**Caenorhabditis elegans sft-1 (SURF1-like protein)**

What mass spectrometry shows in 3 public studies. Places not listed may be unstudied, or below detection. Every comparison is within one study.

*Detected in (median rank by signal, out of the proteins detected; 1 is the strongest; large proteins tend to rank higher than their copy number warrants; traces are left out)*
- young adult [rank 2400 of 5400 (1 study)]
- L4 larva [rank 3600 of 6000 (1 study)]

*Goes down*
- UV-B (60 mJ/cm2, 6 h) vs mock treatment, in whole L1 larvae of Caenorhabditis elegans (wild type N2): 3.2× (n=5)
- UV-B (60 mJ/cm2, 6 h) vs mock treatment, in whole L1 larvae of Caenorhabditis elegans lin-52(n771) mutants: 5.9× (n=5)